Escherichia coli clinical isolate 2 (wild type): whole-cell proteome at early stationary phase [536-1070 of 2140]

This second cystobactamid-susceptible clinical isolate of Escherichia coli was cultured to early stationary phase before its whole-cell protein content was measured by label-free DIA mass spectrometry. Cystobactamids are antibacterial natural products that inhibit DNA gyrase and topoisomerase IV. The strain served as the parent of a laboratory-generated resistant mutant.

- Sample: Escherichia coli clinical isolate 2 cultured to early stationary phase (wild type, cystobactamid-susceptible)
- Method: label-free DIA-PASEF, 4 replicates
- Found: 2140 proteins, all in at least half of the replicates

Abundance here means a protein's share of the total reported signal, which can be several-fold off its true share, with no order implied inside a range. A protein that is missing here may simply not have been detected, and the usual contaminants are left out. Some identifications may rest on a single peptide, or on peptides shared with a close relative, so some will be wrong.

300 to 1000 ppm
aceB; acs; acuI; appC; bfr; cysN; cysQ; ftsA; ftsK; glpC; glpT; gor; hchA; hemC; hflK; hscA; hyfG; kdsD; minD; murI; obgE; oxyR.
parC; plsB; preA; proXp-y; relA; speB; sspB; ycaR; yggS; yhhX; yibA; ykgF.

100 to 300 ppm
aat; acrB; add; adk; ahr; ais; alaA; amiA; amiC; ansA; appA; apt; argG; arnB; aroB; aroG; aroK; aroP; asnB; avtA; baeR; bamA.
bamB; bamC; barA; bcsZ; betB; bglA; bglX; bioD2; bisC; bsmA; caiA; casD; cbpA; cca; ccmE; cfa; clcA; clpA; clpP; cmk; cobT; cpxR.
creA; crfC; crp; cspA; curA; cyaY; cysC; cysD; cysE; cysH; cysI; cysJ; cytR; dacA; darP; ddlA; deoA; dgkA; dhaK; dhaL; dhaM; dinI.
dinJ; dkgB; dld; dnaC; dnaG; dnaJ; dolP; dsbC; dtd; dut; ecnB; eco; emtA; envC; envZ; epmA; eptC; erpA; eutC; exuR; fabA; fabH.
fadJ; fadL; fadM; fadR; fbp; fdhD; fdx; fepE; fetA; fimA; fkpA; fldA; fliA; fliC; fmt; fnr; focA; folA; folD; folP; folX; fpr.
fruB; fsaA; ftsE; ftsI; ftsP; ftsZ; fucI; fucO; fumB; galE; galF; galP; galR; galS; galT; garL; gatR; gatY; gdhA; glcF; glgA; glgP.
glk; glnE; glnG; glnQ; gloA; glpA; glpB; glpX; glrR; gltL; gmk; gnsA; gntR; gpmB; gpmI; greA; grxC; gshA; gshB; gsiA; guaA; guaD.
hdhA; helD; hemX; hexR; hinT; hisS; hldD; hldE; hpt; hrpA; hslO; hslR; hspQ; htpX; hxpA; hxpB; hyaE; hybA; hybB; hybC; hybE; hypE.
iaaA; iap; ibpA; iclR; ilvA; ilvC; ilvY; insL1/insL2/insL3; iscU; ispA; ispB; katE; kbp; kch; kdgR; kdsB; kefF; lamB; lapB; ldcC; lepB; letB.
lexA; lipB; lolB; lolE; lplA; lpoA; lptD; lysS; maeA; malE; malK; map; marA; matP; mdoH; melA; mepM; metG; metH; metJ; metL; miaA.
minC; mlaD; mlaF; mnmA; mnmE; mnmG; moaB; moaC; modF; mpl; mppA; mprA; mreC; msbA; msyB; mtlA; mtlD; mtnN; mug; murE; murG; mutS.
nadC; nadE; nagA; nagD; nanA; nanE; nanK; napA; narL; nikA; nirB; nlpA; nnr; nrdA; nrdR; nrfA; nsrR; nth; nuoI; orn; osmC; otsA.
otsB; patZ; pcnB; pdxB; pdxH; pdxI; pdxJ; pepE; pepN; pepQ; pfkB; pgi; pheA; phnC; phoB; pmrD; pntA; potD; ppa; ppc; ppiB; ppiD.
ppk; ppsR; ppx; pqqL; prc; prfA; prfB; proA; proC; proQ; pspA; pspB; pspC; pspE; pssA; pth; ptrA; ptsH; ptsP; purH; purL; putP.
puuR; pxpC; pyrC; pyrE; pyrG; queA; queE; raiA; rapA; ravA; rclA; rcsB; rdgC; recG; recJ; rhlE; rimM; rlhA; rlmG; rlmJ; rlmM; rlpA.
rluA; rluB; rluE; rnb; rnc; rng; rnpA; rob; roxA; rpe; rph; rpmA; rpmI; rpoZ; rraB; rsmA; rsmB; rsmC; rsmD; rsmH; rsmI; rspR.
rsxC; rsxG; rutR; ruvB; sbcB; secA; secF; selB; serA; slt; slyX; smpB; smrB; speD; spoT; srlB; ssb; sseA; sthA; sufB; sufD; surA.
tag; tam; tatB; tcyN; tcyP; tdcB; tdk; thiI; thrB; thyA; tldD; tnaA; tolB; tolQ; topB; torA; treA; treB; treR; trkA; trmH; trmJ.
trmL; truA; truB; truD; tsaD; tsx; tyrR; ubiE; ubiF; ubiI; ubiU; ugpQ; uidA; uidR; usg; uup; uvrC; uvrD; waaC; waaF; waaY; wecG.
xseA; xthA; yaaA; yadG; yafC; yafJ; yajG; yajL; yajO; ybaA; ybaK; ybdG; ybdM; ybgA; ybgS; ybhF; ycaC; ycbX; yccU; ycdX; ycdY; ycfH.
ycgB; ychF; yciA; ydbK; ydcF; ydcL; ydcY; ydgA; ydhR; yeaH; yeaY; yebF; yecA; yeeR; yeeZ; yegP; yfcG; yfeX; yfgM; yfiB; yfiF; ygaC.
ygcU; ygdG; ygfZ; ygiB; ygiF; yhbW; yhbY; yhgF; yhhA; yhhM; yhiI; yhjB; yhjG; yidC; yieP; yigB; yjaG; yjbQ; yjcE; yjdM; yjeI; yjgM.
yjgR; ykgE; ykgG; ykgM; ymdB; ynfE; ynhG; yniA; ynjB; ynjE; yodC; ypfJ; yqiA; yqjE; yqjI; yraR; zipA.